**Guanidine-soluble extracellular matrix proteome of vehicle-treated mouse KPC pancreatic tumours (rows 1–327 of 2295)**

Pancreatic tumours grown from KPC cells (mutant Kras and p53) were taken from mice given vehicle, the control for the p38/DDR1/2 inhibitor doramapimod. After cellular proteins were removed with a high-salt CHAPS buffer, the pellet was extracted with 6 M guanidine to recover the soluble extracellular matrix.

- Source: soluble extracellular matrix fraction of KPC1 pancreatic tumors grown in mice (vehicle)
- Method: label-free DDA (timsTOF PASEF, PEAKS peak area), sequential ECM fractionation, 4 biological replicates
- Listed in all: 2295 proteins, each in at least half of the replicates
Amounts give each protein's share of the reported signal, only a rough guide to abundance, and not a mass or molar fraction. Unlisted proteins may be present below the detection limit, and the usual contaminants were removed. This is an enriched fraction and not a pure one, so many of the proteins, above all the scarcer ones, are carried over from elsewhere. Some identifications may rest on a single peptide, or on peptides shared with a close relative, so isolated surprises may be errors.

- Col1a1: 140000 ppm, known location: secreted and extracellular space
- Col1a2: 74000 ppm, known location: secreted and extracellular space
- Vim: 64000 ppm, known location: cytoplasm and cytoskeleton
- Fn1: 49000 ppm, known location: secreted and extracellular space
- Col3a1: 47000 ppm, known location: secreted and extracellular space
- Krt8: 42000 ppm, known location: cytoplasm and nucleus
- Tnc: 33000 ppm, known location: secreted and extracellular space
- Krt18: 32000 ppm, known location: nucleus and cytoplasm
- Lmna: 30000 ppm, known location: nucleus and nucleoplasm
- Fgg: 22000 ppm, known location: secreted
- Fgb: 19000 ppm, known location: secreted
- Bgn: 17000 ppm, known location: secreted and extracellular space
- Krt19: 14000 ppm
- Krt7: 14000 ppm
- Clu: 13000 ppm, known location: secreted and nucleus
- Plec: 12000 ppm, known location: cytoplasm and cytoskeleton
- Hspg2: 12000 ppm, known location: secreted and extracellular space
- Myh9: 10000 ppm, known location: cytoplasm and cytoskeleton
- Col5a2: 10000 ppm, known location: secreted and extracellular space
- Fga: 9800 ppm, known location: secreted
- Col5a1: 9600 ppm, known location: secreted and extracellular space
- Gapdh: 7300 ppm, known location: cytoplasm and cytosol
- Col6a2: 7000 ppm, known location: secreted and extracellular space
- Col18a1: 6700 ppm, known location: secreted and extracellular space
- Serpinh1: 6500 ppm, known location: endoplasmic reticulum
- Col12a1: 5800 ppm, known location: secreted and extracellular space
- Col6a1: 5700 ppm, known location: secreted and extracellular space
- Krt20: 5700 ppm
- Lamc1: 4200 ppm, known location: secreted and extracellular space
- Hspa8: 4200 ppm, known location: cytoplasm and melanosome
- Lmnb1: 4200 ppm, known location: nucleus
- Flna: 4200 ppm, known location: cytoplasm and cell cortex
- Hspa5: 4000 ppm, known location: endoplasmic reticulum and melanosome
- Tgm2: 3800 ppm, known location: cytoplasm and cytosol
- Eef1a1: 3600 ppm, known location: cytoplasm and nucleus
- Col4a2: 3500 ppm, known location: secreted and extracellular space
- Col4a1: 3400 ppm, known location: secreted and extracellular space
- Myl6: 3000 ppm
- Lgals1: 2900 ppm, known location: secreted and extracellular space
- H4c1: 2700 ppm, known location: nucleus and chromosome
- Flnb: 2600 ppm, known location: cytoplasm and cell cortex
- Hnrnpa3: 2600 ppm, known location: nucleus
- Hnrnpf: 2500 ppm, known location: nucleus and nucleoplasm
- Vdac2: 2500 ppm, known location: mitochondrion and membrane
- Rpl4: 2500 ppm, known location: cytoplasm
- Rpl7a: 2400 ppm, known location: cytoplasm
- Fbln2: 2300 ppm, known location: secreted and extracellular space
- Tpr: 2100 ppm, known location: nucleus and nuclear pore complex
- Des: 2100 ppm, known location: cytoplasm and myofibril
- Dmbt1: 2100 ppm, known location: secreted and cytoplasmic vesicle
- Postn: 2000 ppm, known location: Golgi and secreted
- Rpl3: 2000 ppm, known location: nucleus and nucleolus
- Lum: 2000 ppm, known location: secreted and extracellular space
- Hnrnpk: 1900 ppm, known location: cytoplasm and nucleus
- Nid1: 1900 ppm, known location: secreted and extracellular space
- Tubb5: 1800 ppm, known location: cytoplasm and cytoskeleton
- Vcp: 1800 ppm, known location: cytoplasm and cytosol
- Tgfbi: 1800 ppm, known location: secreted and extracellular space
- Acan: 1700 ppm, known location: secreted and extracellular space
- Vdac1: 1700 ppm, known location: mitochondrion and cell membrane
- Vtn: 1700 ppm, known location: secreted and extracellular space
- Hspa9: 1700 ppm, known location: mitochondrion and nucleus
- Hnrnpu: 1700 ppm, known location: nucleus and chromosome
- Rps8: 1600 ppm, known location: cytoplasm and membrane
- Hnrnpm: 1600 ppm, known location: nucleus
- Pabpc1: 1600 ppm, known location: cytoplasm and stress granule
- Lamb1: 1600 ppm, known location: secreted and extracellular space
- Atp5f1a: 1500 ppm, known location: mitochondrion and cell membrane
- Ckap4: 1400 ppm, known location: endoplasmic reticulum and cell membrane
- Rpl6: 1400 ppm, known location: cytoplasm and cytosol
- Tln1: 1400 ppm, known location: cell projection and ruffle membrane
- Agrn: 1400 ppm, known location: synapse and cell membrane
- Col15a1: 1300 ppm, known location: secreted and extracellular space
- Cox5b: 1200 ppm, known location: mitochondrion
- Immt: 1200 ppm, known location: mitochondrion
- Rpl13: 1200 ppm, known location: cytoplasm
- Dcn: 1200 ppm, known location: secreted and extracellular space
- Lama5: 1200 ppm, known location: secreted and extracellular space
- Srsf3: 1200 ppm, known location: nucleus and cytoplasm
- Sfpq: 1100 ppm, known location: nucleus and cytoplasm
- Emilin1: 1100 ppm, known location: secreted and extracellular space
- Lama4: 1100 ppm, known location: secreted and extracellular space
- Rpl21: 1100 ppm, known location: cytoplasm and cytosol
- Rps6: 1100 ppm, known location: cytoplasm and nucleus
- Matr3: 1100 ppm, known location: nucleus
- Sptan1: 1000 ppm, known location: cytoplasm and cytoskeleton
- Atp5f1b: 1000 ppm, known location: mitochondrion
- Cox5a: 1000 ppm, known location: mitochondrion
- H2bc9: 1000 ppm, known location: nucleus and chromosome
- Fbn1: 1000 ppm, known location: secreted and extracellular space
- Lgals3: 1000 ppm, known location: cytoplasm and nucleus
- Nono: 990 ppm, known location: nucleus and nucleolus
- Rpl8: 970 ppm, known location: cytoplasm
- Hnrnpa2b1: 960 ppm, known location: nucleus and nucleoplasm
- Rps27a: 940 ppm, known location: cytoplasm and nucleus
- Numa1: 920 ppm, known location: nucleus and nucleoplasm
- Hnrnpul2: 900 ppm, known location: nucleus
- Rpl17: 860 ppm, known location: cytoplasm
- Hspd1: 850 ppm, known location: mitochondrion
- Rrbp1: 840 ppm, known location: endoplasmic reticulum
- Vcan: 840 ppm, known location: secreted and extracellular space
- Srsf7: 830 ppm, known location: nucleus and cytoplasm
- Ecm1: 820 ppm, known location: secreted and extracellular space
- Rps3: 790 ppm, known location: cytoplasm and nucleus
- Anxa1: 780 ppm, known location: nucleus and cytoplasm
- Srsf1: 770 ppm, known location: cytoplasm and nucleus
- Hsp90ab1: 770 ppm, known location: cytoplasm and melanosome
- Eef2: 770 ppm, known location: cytoplasm and nucleus
- Uqcrc1: 740 ppm, known location: mitochondrion
- Tinagl1: 740 ppm, known location: secreted
- Anxa2: 730 ppm, known location: secreted and extracellular space
- Hbb-b1: 730 ppm
- Khsrp: 720 ppm, known location: nucleus and cytoplasm
- Lgals4: 720 ppm
- Gpd2: 710 ppm, known location: mitochondrion
- Plg: 700 ppm, known location: secreted
- Hnrnpc: 700 ppm, known location: nucleus
- Phb1: 700 ppm, known location: mitochondrion and nucleus
- Tufm: 690 ppm, known location: mitochondrion
- Myl12b: 690 ppm
- Cavin1: 680 ppm, known location: membrane and caveola
- Rpl7: 670 ppm, known location: cytoplasm
- Uqcrc2: 670 ppm, known location: mitochondrion
- Rpl15: 660 ppm, known location: cytoplasm
- Col11a1: 660 ppm, known location: secreted and extracellular space
- Snrnp70: 650 ppm, known location: nucleus and nucleoplasm
- Alb: 650 ppm, known location: secreted
- Prdx1: 650 ppm, known location: cytoplasm
- Rpl24: 640 ppm, known location: cytoplasm
- Phb2: 640 ppm, known location: mitochondrion and cytoplasm
- Hnrnph1: 640 ppm, known location: nucleus and nucleoplasm
- Ltbp4: 630 ppm, known location: secreted and extracellular space
- Pkm: 620 ppm, known location: cytoplasm and nucleus
- Iqgap1: 620 ppm, known location: cell membrane and nucleus
- Atp5pd: 620 ppm, known location: mitochondrion
- Ruvbl1: 610 ppm, known location: nucleus and nucleoplasm
- Aldoa: 610 ppm, known location: cytoplasm and myofibril
- Srrm2: 600 ppm, known location: nucleus
- Pcbp1: 600 ppm, known location: nucleus and cytoplasm
- Tra2b: 600 ppm, known location: nucleus
- Ltbp1: 600 ppm, known location: secreted and extracellular space
- Syncrip: 590 ppm, known location: nucleus and nucleoplasm
- Hnrnpl: 590 ppm, known location: nucleus and nucleoplasm
- Bicd2: 580 ppm, known location: Golgi and cytoplasm
- Ncl: 580 ppm, known location: nucleus and nucleolus
- Rpsa: 580 ppm, known location: cell membrane and cytoplasm
- Ctnnd1: 580 ppm, known location: cell junction and adherens junction
- Rps2: 570 ppm, known location: cytoplasm and nucleus
- Aldh2: 570 ppm, known location: mitochondrion
- Npm1: 570 ppm, known location: nucleus and nucleolus
- Trim28: 560 ppm, known location: nucleus
- Mfap5: 550 ppm, known location: secreted and extracellular space
- Tubb6: 550 ppm, known location: cytoplasm and cytoskeleton
- Lamb2: 540 ppm, known location: secreted and extracellular space
- Ddx3x: 540 ppm, known location: cell membrane and nucleus
- Rps11: 540 ppm, known location: cytoplasm and nucleus
- Emilin2: 540 ppm, known location: secreted and extracellular space
- Nes: 540 ppm
- Uqcrh: 540 ppm, known location: mitochondrion
- P4hb: 520 ppm, known location: endoplasmic reticulum and melanosome
- Srsf2: 510 ppm, known location: nucleus and nucleoplasm
- Hnrnpa1: 510 ppm, known location: nucleus and cytoplasm
- Rps9: 500 ppm, known location: cytoplasm and nucleus
- Nid2: 500 ppm, known location: secreted and extracellular space
- Rps3a: 500 ppm, known location: cytoplasm and nucleus
- Rpl27a: 500 ppm, known location: cytoplasm
- Thbs1: 500 ppm, known location: secreted and cell surface
- Flnc: 490 ppm, known location: cytoplasm and membrane
- S100a9: 490 ppm, known location: secreted and cytoplasm
- Rps16: 480 ppm, known location: cytoplasm and nucleus
- Cct2: 470 ppm, known location: cytoplasm
- Hspb1: 460 ppm, known location: cytoplasm and nucleus
- Eef1d: 460 ppm, known location: nucleus
- Lmnb2: 460 ppm, known location: nucleus
- Rpl32: 450 ppm, known location: cytoplasm
- Actb: 440 ppm, known location: cytoplasm and cytoskeleton
- Ppia: 440 ppm, known location: cytoplasm and secreted
- Rpl18: 430 ppm, known location: cytoplasm and cytosol
- Lrp1: 430 ppm, known location: cell membrane and membrane
- Rpl28: 430 ppm, known location: cytoplasm
- Son: 420 ppm, known location: nucleus
- Slc25a24: 420 ppm, known location: mitochondrion
- Cfl1: 410 ppm, known location: nucleus and cytoplasm
- Rpl19: 410 ppm, known location: cytoplasm
- Ddx5: 400 ppm, known location: nucleus and nucleolus
- Eppk1: 400 ppm, known location: cytoplasm and cytoskeleton
- Rpl23: 400 ppm, known location: cytoplasm
- Prelp: 400 ppm, known location: secreted and extracellular space
- Thrap3: 400 ppm, known location: nucleus and nucleoplasm
- Col14a1: 400 ppm, known location: secreted and extracellular space
- Rnh1: 390 ppm, known location: cytoplasm and nucleus
- Tjp2: 390 ppm, known location: cell junction and adherens junction
- Snrpd3: 380 ppm, known location: cytoplasm and cytosol
- Sf3a1: 380 ppm, known location: nucleus
- Tcp1: 370 ppm, known location: cytoplasm and cytosol
- Hnrnph2: 370 ppm, known location: nucleus and nucleoplasm
- Cct3: 370 ppm, known location: cytoplasm
- Cct4: 370 ppm, known location: cytoplasm and melanosome
- Cfh: 370 ppm, known location: secreted
- Ppfibp1: 370 ppm, known location: cytoplasm and cell cortex
- S100a11: 370 ppm, known location: cytoplasm and nucleus
- Tpi1: 370 ppm, known location: cytoplasm
- Dsp: 370 ppm, known location: cell junction and desmosome
- Ruvbl2: 360 ppm, known location: nucleus and nucleoplasm
- Chchd3: 360 ppm, known location: mitochondrion and cytoplasm
- Tra2a: 360 ppm, known location: nucleus
- Rai14: 350 ppm, known location: cytoplasm and cytoskeleton
- Hsp90b1: 350 ppm, known location: endoplasmic reticulum and sarcoplasmic reticulum lumen
- Epb41l2: 350 ppm, known location: cytoplasm and cytoskeleton
- Tnks1bp1: 350 ppm, known location: nucleus and cytoplasm
- Ltbp3: 350 ppm, known location: secreted and extracellular space
- Npnt: 350 ppm, known location: secreted and extracellular space
- Ndufs1: 340 ppm, known location: mitochondrion
- Rbm25: 340 ppm, known location: nucleus and cytoplasm
- Psmc3: 340 ppm, known location: cytoplasm and nucleus
- Ctnna1: 340 ppm, known location: cytoplasm and cytoskeleton
- Actg1: 340 ppm, known location: cytoplasm and cytoskeleton
- Farp1: 330 ppm, known location: cell membrane and synapse
- Fbl: 330 ppm, known location: nucleus and nucleolus
- Psmc2: 330 ppm, known location: cytoplasm
- Arg1: 330 ppm, known location: cytoplasm and cytoplasmic granule
- Golga2: 330 ppm, known location: Golgi and endoplasmic reticulum
- Rps4x: 320 ppm, known location: cytoplasm and nucleus
- Prpf40a: 320 ppm, known location: nucleus
- Tpm4: 320 ppm, known location: cytoplasm and cytoskeleton
- Rbm14: 310 ppm, known location: nucleus and nucleolus
- Pdia3: 310 ppm, known location: endoplasmic reticulum and melanosome
- Rps20: 300 ppm, known location: cytoplasm
- Cct5: 300 ppm, known location: cytoplasm and cytoskeleton
- Rpl18a: 300 ppm, known location: cytoplasm
- Sorbs2: 300 ppm, known location: cytoplasm and perinuclear region
- Thbs2: 300 ppm
- Myof: 290 ppm, known location: cell membrane and nucleus
- Golga3: 290 ppm, known location: cytoplasm and Golgi
- Mtap: 290 ppm, known location: cytoplasm and nucleus
- Rpl14: 290 ppm, known location: cytoplasm
- Hnrnpa0: 280 ppm, known location: nucleus
- Cyb5b: 280 ppm, known location: mitochondrion
- Dhx15: 280 ppm, known location: nucleus and nucleolus
- Eno1: 280 ppm, known location: cytoplasm and cell membrane
- Col7a1: 280 ppm, known location: secreted and extracellular space
- Cox4i1: 280 ppm, known location: mitochondrion
- Caprin1: 280 ppm, known location: cytoplasm and cytoplasmic ribonucleoprotein granule
- Sec13: 280 ppm, known location: cytoplasmic vesicle and copii-coated vesicle membrane
- Sec31a: 280 ppm, known location: cytoplasm and cytoplasmic vesicle
- Acin1: 270 ppm, known location: nucleus and nucleoplasm
- Vdac3: 270 ppm, known location: mitochondrion and membrane
- Hdlbp: 270 ppm, known location: cytoplasm and nucleus
- Ddx17: 260 ppm, known location: nucleus and nucleolus
- Nedd4: 260 ppm, known location: cytoplasm and nucleus
- Rps17: 260 ppm, known location: cytoplasm and nucleus
- Mfap2: 260 ppm, known location: secreted and extracellular space
- Pfn1: 250 ppm, known location: cytoplasm and cytoskeleton
- Atad3a: 250 ppm, known location: mitochondrion
- Actn1: 250 ppm, known location: cytoplasm and cytoskeleton
- Cltc: 250 ppm, known location: cytoplasmic vesicle membrane and membrane
- Bclaf1: 250 ppm, known location: cytoplasm and nucleus
- Uqcrb: 250 ppm, known location: mitochondrion
- Itih3: 250 ppm, known location: secreted
- Ptbp1: 250 ppm, known location: nucleus
- Kif5b: 240 ppm, known location: cytoplasm and cytoskeleton
- Upf1: 240 ppm, known location: cytoplasm and p-body
- Hba: 240 ppm
- Fus: 240 ppm, known location: nucleus
- Rpn1: 240 ppm, known location: endoplasmic reticulum
- Lpp: 240 ppm, known location: nucleus and cytoplasm
- Rpl9: 240 ppm, known location: cytoplasm
- Ssr1: 240 ppm, known location: endoplasmic reticulum
- Itih4: 230 ppm, known location: secreted
- Srsf6: 230 ppm, known location: nucleus
- Cyc1: 230 ppm, known location: mitochondrion
- Itih1: 230 ppm, known location: secreted
- Atp5pf: 230 ppm, known location: mitochondrion
- Eif3a: 230 ppm, known location: cytoplasm and cytoskeleton
- Tpm3: 230 ppm, known location: cytoplasm and cytoskeleton
- Srsf10: 230 ppm, known location: nucleus
- Lgals2: 230 ppm
- Dpysl3: 220 ppm, known location: cytoplasm and cell projection
- Rplp2: 220 ppm
- Cnbp: 220 ppm, known location: nucleus and cytoplasm
- Vcl: 220 ppm, known location: cell membrane and cell junction
- Ddost: 220 ppm, known location: endoplasmic reticulum
- Hadha: 220 ppm, known location: mitochondrion
- Septin7: 220 ppm, known location: cytoplasm and chromosome
- Tomm22: 220 ppm, known location: mitochondrion
- Srsf5: 220 ppm, known location: nucleus
- Calm1: 210 ppm, known location: cytoplasm and cytoskeleton
- S100a4: 210 ppm, detected in 3 of 4, known location: secreted and nucleus
- Hrg: 210 ppm, known location: secreted
- Hsp90aa1: 210 ppm, known location: nucleus and cytoplasm
- Erlin2: 210 ppm, known location: endoplasmic reticulum
- Rpl10: 210 ppm, known location: cytoplasm
- Erh: 210 ppm, known location: nucleus
- Cct6a: 210 ppm, known location: cytoplasm
- Pdlim5: 210 ppm, known location: postsynaptic density and presynapse
- Igfbp7: 210 ppm, known location: secreted
- Itih2: 210 ppm, known location: secreted
- Ddx21: 200 ppm, known location: nucleus and nucleolus
- Rnps1: 200 ppm, known location: nucleus and cytoplasm
- Snrpb: 200 ppm, known location: cytoplasm and cytosol
- Lima1: 200 ppm, known location: cytoplasm and cell junction
- Tardbp: 200 ppm, known location: nucleus and cytoplasm
- Dstn: 200 ppm
- Acaa2: 200 ppm, known location: mitochondrion
- Serpinc1: 200 ppm, known location: secreted and extracellular space
- Dlat: 200 ppm, known location: mitochondrion
- Fxr1: 200 ppm, known location: cytoplasm and cytoplasmic ribonucleoprotein granule
- Capza2: 200 ppm
- Dpysl2: 200 ppm, known location: cytoplasm and cytosol
- Calu: 200 ppm, known location: endoplasmic reticulum and Golgi
- Rplp0: 190 ppm, known location: nucleus and cytoplasm
- Tmpo: 190 ppm, known location: nucleus and chromosome
- Ahsg: 190 ppm, known location: secreted
- Chmp4b: 190 ppm, known location: cytoplasm and cytosol
- U2af2: 190 ppm, known location: nucleus
- Uqcrfs1: 190 ppm, known location: mitochondrion
- Ywhaz: 180 ppm, known location: cytoplasm and melanosome
- Ndufb10: 180 ppm, known location: mitochondrion
- Eif4a1: 180 ppm, known location: cytoplasm and perinuclear region
- Map4: 180 ppm, known location: cytoplasm and cytoskeleton
- Hsph1: 180 ppm, detected in 3 of 4, known location: cytoplasm and nucleus
- Psmc4: 180 ppm, known location: cytoplasm and nucleus
- Sptbn1: 180 ppm, known location: cytoplasm and cytoskeleton
- Map1b: 180 ppm, known location: cytoplasm and cytoskeleton
- Calr: 170 ppm, known location: endoplasmic reticulum and cytoplasm
- Col6a5: 170 ppm, known location: secreted and extracellular space
- Pcbp2: 170 ppm, known location: nucleus and cytoplasm

Collagens I and III, fibronectin, tenascin-C, biglycan and periostin point to a fibrotic, desmoplastic matrix typical of pancreatic cancer. The ductal epithelial keratins 7, 8, 18, 19 and 20 come from the carcinoma cells themselves and resisted the earlier extraction. Fibrinogen chains indicate trapped plasma.